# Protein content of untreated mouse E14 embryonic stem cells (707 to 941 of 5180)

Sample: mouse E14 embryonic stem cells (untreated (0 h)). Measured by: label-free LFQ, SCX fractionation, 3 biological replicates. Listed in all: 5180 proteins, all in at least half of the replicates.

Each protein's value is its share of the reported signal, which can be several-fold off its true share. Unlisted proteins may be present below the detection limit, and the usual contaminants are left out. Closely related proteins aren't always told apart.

symbol,protein_name,amount (%)
Snrpa,U1 small nuclear ribonucleoprotein A,0.021
Eif3h,Eukaryotic translation initiation factor 3 subunit H,0.021
Dppa5a,Developmental pluripotency-associated protein 5A,0.021
Aldh9a1,4-trimethylaminobutyraldehyde dehydrogenase,0.021
Cstf2,Cleavage stimulation factor subunit 2,0.021
Baz1b,Tyrosine-protein kinase BAZ1B,0.021
Snrpa1,U2 small nuclear ribonucleoprotein A',0.021
Cdc42,Cell division control protein 42 homolog,0.021
Dld,"Dihydrolipoyl dehydrogenase, mitochondrial",0.021
Pfdn6,Prefoldin subunit 6,0.021
Stoml2,"Stomatin-like protein 2, mitochondrial",0.021
Gstp1,Glutathione S-transferase P 1,0.021
Srp72,Signal recognition particle subunit SRP72,0.021
Acp6,Lysophosphatidic acid phosphatase type 6,0.021
Krr1,KRR1 small subunit processome component homolog,0.021
Grpel1,"GrpE protein homolog 1, mitochondrial",0.021
Skp1,S-phase kinase-associated protein 1,0.021
Rnh1,Ribonuclease inhibitor,0.021
Ube2m,NEDD8-conjugating enzyme Ubc12,0.021
Esrrb,Steroid hormone receptor ERR2,0.021
Anln,Anillin,0.021
Ubap2l,Ubiquitin-associated protein 2-like,0.021
Snrpd2,Small nuclear ribonucleoprotein Sm D2,0.021
Ciapin1,Anamorsin,0.021
Psmd3,26S proteasome non-ATPase regulatory subunit 3,0.02
Ube2v2,Ubiquitin-conjugating enzyme E2 variant 2,0.02
Slc25a11,Mitochondrial 2-oxoglutarate/malate carrier protein,0.02
Gnb1,Guanine nucleotide-binding protein G(I)/G(S)/G(T) subunit beta-1,0.02
Vbp1,Prefoldin subunit 3,0.02
Actr2,Actin-related protein 2,0.02
Trim25,E3 ubiquitin/ISG15 ligase TRIM25,0.02
Nudt5,ADP-sugar pyrophosphatase,0.02
Brix1,Ribosome biogenesis protein BRX1 homolog,0.02
Septin7,Septin-7,0.02
Macroh2a1,Core histone macro-H2A.1,0.02
Glul,Glutamine synthetase,0.02
Lta4h,Leukotriene A-4 hydrolase,0.02
Elp1,Elongator complex protein 1,0.02
Psmd14,26S proteasome non-ATPase regulatory subunit 14,0.02
Polr1a,DNA-directed RNA polymerase I subunit RPA1,0.02
Polr2a,DNA-directed RNA polymerase II subunit RPB1,0.02
Garre1,Granule associated Rac and RHOG effector 1,0.02
Snrpb,Small nuclear ribonucleoprotein-associated protein B,0.02
Larp1,La-related protein 1,0.02
Septin2,Septin-2,0.02
Rbm25,RNA-binding protein 25,0.02
Rbm14,RNA-binding protein 14,0.02
Dis3,Exosome complex exonuclease RRP44,0.02
Igf2bp3,Insulin-like growth factor 2 mRNA-binding protein 3,0.02
Eif4e,Eukaryotic translation initiation factor 4E,0.02
Xpnpep1,Xaa-Pro aminopeptidase 1,0.02
Nup50,Nuclear pore complex protein Nup50,0.02
Aifm1,"Apoptosis-inducing factor 1, mitochondrial",0.02
Hnrnpr,Heterogeneous nuclear ribonucleoprotein Q,0.02
Nop14,Nucleolar protein 14,0.02
Nhp2,H/ACA ribonucleoprotein complex subunit 2,0.02
Atp5mg,"ATP synthase F(0) complex subunit g, mitochondrial",0.02
Ahctf1,Protein ELYS,0.019
Fxr1,RNA-binding protein FXR1,0.019
Hat1,Histone acetyltransferase type B catalytic subunit,0.019
Pfkp,"ATP-dependent 6-phosphofructokinase, platelet type",0.019
Hmgb2,High mobility group protein B2,0.019
Prpf6,Pre-mRNA-processing factor 6,0.019
Morc3,MORC family CW-type zinc finger protein 3,0.019
Idi1,Isopentenyl-diphosphate Delta-isomerase 1,0.019
Myh10,Myosin-10,0.019
Sgta,Small glutamine-rich tetratricopeptide repeat-containing protein alpha,0.019
Cops2,COP9 signalosome complex subunit 2,0.019
Kdm3a,Lysine-specific demethylase 3A,0.019
Ubap2,Ubiquitin-associated protein 2,0.019
Idh3a,"Isocitrate dehydrogenase [NAD] subunit alpha, mitochondrial",0.019
Ctbp2,C-terminal-binding protein 2,0.019
Slc25a4,ADP/ATP translocase 1,0.019
Lasp1,LIM and SH3 domain protein 1,0.019
Ufm1,Ubiquitin-fold modifier 1,0.019
Ipo7,Importin-7,0.019
Polr2b,DNA-directed RNA polymerase II subunit RPB2,0.019
Ctps1,CTP synthase 1,0.019
Ddx3y,ATP-dependent RNA helicase DDX3Y,0.018
Adsl,Adenylosuccinate lyase,0.018
Cbr1,Carbonyl reductase [NADPH] 1,0.018
Capza2,F-actin-capping protein subunit alpha-2,0.018
Tns3,Tensin-3,0.018
Naa50,N-alpha-acetyltransferase 50,0.018
Eloc,Elongin-C,0.018
Dnm1l,Dynamin-1-like protein,0.018
Rtn4,Reticulon-4,0.018
Pop1,"Processing of 1, ribonuclease P/MRP family, (S. cerevisiae)",0.018
Psmd2,26S proteasome non-ATPase regulatory subunit 2,0.018
Nup214,Nuclear pore complex protein Nup214,0.018
Plec,Plectin,0.018
Uqcrb,Cytochrome b-c1 complex subunit 7,0.018
Sec23b,Protein transport protein Sec23B,0.018
Cox6b1,Cytochrome c oxidase subunit 6B1,0.018
Prpsap1,Phosphoribosyl pyrophosphate synthase-associated protein 1,0.018
Ppp2ca,Serine/threonine-protein phosphatase 2A catalytic subunit alpha isoform,0.018
Ndufs1,"NADH-ubiquinone oxidoreductase 75 kDa subunit, mitochondrial",0.018
Bccip,BRCA2 and CDKN1A-interacting protein,0.018
Glod4,Glyoxalase domain-containing protein 4,0.018
Gfm1,"Elongation factor G, mitochondrial",0.018
Nxf1,Nuclear RNA export factor 1,0.018
Psmb3,Proteasome subunit beta type-3,0.018
Psmb7,Proteasome subunit beta type-7,0.018
Nat10,RNA cytidine acetyltransferase,0.018
Metap2,Methionine aminopeptidase 2,0.018
Septin9,Septin-9,0.018
Rps27l,Small ribosomal subunit protein eS27-like,0.018
Capzb,F-actin-capping protein subunit beta,0.018
Rps6ka1,Ribosomal protein S6 kinase alpha-1,0.018
Zc3h11a,Zinc finger CCCH domain-containing protein 11A,0.018
Snx2,Sorting nexin-2,0.018
Ranbp3,Ran-binding protein 3,0.018
Snw1,SNW domain-containing protein 1,0.018
Etfb,Electron transfer flavoprotein subunit beta,0.017
Copb1,Coatomer subunit beta,0.017
Eif6,Eukaryotic translation initiation factor 6,0.017
Rfc4,Replication factor C subunit 4,0.017
Cpsf6,Cleavage and polyadenylation specificity factor subunit 6,0.017
Magoh/Magohb,Protein mago nashi homolog,0.017
Eed,Polycomb protein EED,0.017
Acin1,Apoptotic chromatin condensation inducer in the nucleus,0.017
Psmd6,26S proteasome non-ATPase regulatory subunit 6,0.017
Srsf11,Serine and arginine-rich splicing factor 11,0.017
Lgals1,Galectin-1,0.017
Smc4,Structural maintenance of chromosomes protein 4,0.017
Afg2a,ATPase family gene 2 protein homolog A,0.017
Bub3,Mitotic checkpoint protein BUB3,0.017
Isyna1,Inositol-3-phosphate synthase 1,0.017
Gtf2f1,General transcription factor IIF subunit 1,0.017
Sf1,Splicing factor 1,0.017
Idh3b,Isocitrate dehydrogenase,0.017
Hsd17b10,3-hydroxyacyl-CoA dehydrogenase type-2,0.017
Atad3a,ATPase family AAA domain-containing protein 3A,0.017
Rdx,Radixin,0.017
Oxsr1,Serine/threonine-protein kinase OSR1,0.017
Lyar,Cell growth-regulating nucleolar protein,0.017
Ddx20,Probable ATP-dependent RNA helicase DDX20,0.017
Akap8,A-kinase anchor protein 8,0.017
Nup62,Nuclear pore glycoprotein p62,0.017
Myg1,MYG1 exonuclease,0.017
Hspbap1,HSPB1-associated protein 1,0.016
Srp54,Signal recognition particle subunit SRP54,0.016
Smarcad1,SWI/SNF-related matrix-associated actin-dependent regulator of chromatin subfamily A containing DEAD/H box 1,0.016
Usp10,Ubiquitin carboxyl-terminal hydrolase 10,0.016
Ndufa4,Cytochrome c oxidase subunit NDUFA4,0.016
Xrcc5,X-ray repair cross-complementing protein 5,0.016
Myef2,Myelin expression factor 2,0.016
Arcn1,Coatomer subunit delta,0.016
Wdr5,WD repeat-containing protein 5,0.016
Ash2l,Set1/Ash2 histone methyltransferase complex subunit ASH2,0.016
Suclg2,"Succinate--CoA ligase [GDP-forming] subunit beta, mitochondrial",0.016
Tpx2,Targeting protein for Xklp2,0.016
Gtf2i,General transcription factor II-I,0.016
Nans,N-acetylneuraminate-9-phosphate synthase,0.016
Thumpd1,THUMP domain-containing protein 1,0.016
Gfpt2,Glutamine--fructose-6-phosphate aminotransferase [isomerizing] 2,0.016
Sod2,"Superoxide dismutase [Mn], mitochondrial",0.016
Afdn,Afadin,0.016
Wdr75,WD repeat-containing protein 75,0.016
Prpf3,U4/U6 small nuclear ribonucleoprotein Prp3,0.016
Utp15,U3 small nucleolar RNA-associated protein 15 homolog,0.016
Prkcsh,Glucosidase 2 subunit beta,0.016
Birc6,Dual E2 ubiquitin-conjugating enzyme/E3 ubiquitin-protein ligase BIRC6,0.016
Enah,Protein enabled homolog,0.016
Vps35,Vacuolar protein sorting-associated protein 35,0.016
Rbm28,RNA-binding protein 28,0.016
Sdhb,"Succinate dehydrogenase [ubiquinone] iron-sulfur subunit, mitochondrial",0.016
Atp5pb,"ATP synthase peripheral stalk subunit b, mitochondrial",0.016
Ncapg,"Non-SMC condensin I complex, subunit G",0.016
Rbm26,RNA-binding protein 26,0.016
Rab5c,Ras-related protein Rab-5C,0.016
Ckap4,Cytoskeleton-associated protein 4,0.016
Tomm40,Mitochondrial import receptor subunit TOM40 homolog,0.016
Smndc1,Survival of motor neuron-related-splicing factor 30,0.016
Copb2,Coatomer subunit beta',0.016
Ppp4r2,Serine/threonine-protein phosphatase 4 regulatory subunit 2,0.016
Me2,"NAD-dependent malic enzyme, mitochondrial",0.016
Mphosph10,U3 small nucleolar ribonucleoprotein protein MPP10,0.015
Lsm2,U6 snRNA-associated Sm-like protein LSm2,0.015
Lamc1,Laminin subunit gamma-1,0.015
Csnk2b,Casein kinase II subunit beta,0.015
Rbm17,Splicing factor 45,0.015
Rcc1,Regulator of chromosome condensation,0.015
Mat2b,Methionine adenosyltransferase 2 subunit beta,0.015
Hmces,Abasic site processing protein HMCES,0.015
Pabpn1,Polyadenylate-binding protein 2,0.015
Bola2,BolA-like protein 2,0.015
Hist1h2bp,Histone H2B type 1-P,0.015
Ddt,D-dopachrome decarboxylase,0.015
Polr1c,DNA-directed RNA polymerases I and III subunit RPAC1,0.015
Prpf40a,Pre-mRNA-processing factor 40 homolog A,0.015
Herc4,Probable E3 ubiquitin-protein ligase HERC4,0.015
Ddx24,ATP-dependent RNA helicase DDX24,0.015
Hint1,Adenosine 5'-monophosphoramidase HINT1,0.015
Celf1,CUGBP Elav-like family member 1,0.015
Dimt1,Dimethyladenosine transferase,0.015
Jarid2,Protein Jumonji,0.015
Ctnnbl1,Beta-catenin-like protein 1,0.015
Edc4,Enhancer of mRNA-decapping protein 4,0.015
Atp5pf,"ATP synthase peripheral stalk subunit F6, mitochondrial",0.015
Fkbp3,Peptidyl-prolyl cis-trans isomerase FKBP3,0.015
Suclg1,"Succinate--CoA ligase [ADP/GDP-forming] subunit alpha, mitochondrial",0.015
Khdrbs1,"KH domain-containing, RNA-binding, signal transduction-associated protein 1",0.015
Acot9/Acot10,"Acyl-coenzyme A thioesterase 9, mitochondrial",0.015
Sumo2,Small ubiquitin-related modifier 2,0.015
Ca2,Carbonic anhydrase 2,0.015
Ap1b1,AP-1 complex subunit beta-1,0.015
Fabp3,"Fatty acid-binding protein, heart",0.015
Cul2,Cullin-2,0.015
Gldc,"Glycine dehydrogenase (decarboxylating), mitochondrial",0.015
Hadh,"Hydroxyacyl-coenzyme A dehydrogenase, mitochondrial",0.015
Ppp2r2a,Serine/threonine-protein phosphatase 2A 55 kDa regulatory subunit B alpha isoform,0.015
Atp5me,"ATP synthase F(0) complex subunit e, mitochondrial",0.015
Hdac1,Histone deacetylase 1,0.015
Trim71,E3 ubiquitin-protein ligase TRIM71,0.015
Adnp,Activity-dependent neuroprotector homeobox protein,0.015
Atp5f1c,"ATP synthase F(1) complex subunit gamma, mitochondrial",0.015
Pola1,DNA polymerase alpha catalytic subunit,0.015
Psmd5,26S proteasome non-ATPase regulatory subunit 5,0.014
Dynll1,"Dynein light chain 1, cytoplasmic",0.014
Idh2,"Isocitrate dehydrogenase [NADP], mitochondrial",0.014
Atp6v1b2,"V-type proton ATPase subunit B, brain isoform",0.014
Pelp1,"Proline-, glutamic acid- and leucine-rich protein 1",0.014
Ctnnd1,Catenin delta-1,0.014
Kif11,Kinesin-like protein KIF11,0.014
Psmd7,26S proteasome non-ATPase regulatory subunit 7,0.014
Cebpz,CCAAT/enhancer-binding protein zeta,0.014
Rab11b/Rab11a,Ras-related protein Rab-11B,0.014
Dnajc9,DnaJ homolog subfamily C member 9,0.014
Crmp1,Dihydropyrimidinase-related protein 1,0.014
Fkbp1a,Peptidyl-prolyl cis-trans isomerase FKBP1A,0.014
Cluh,Clustered mitochondria protein homolog,0.014
Znf622,Cytoplasmic 60S subunit biogenesis factor ZNF622,0.014
Vps4b,Vacuolar protein sorting-associated protein 4B,0.014
Trmt112,Multifunctional methyltransferase subunit TRM112-like protein,0.014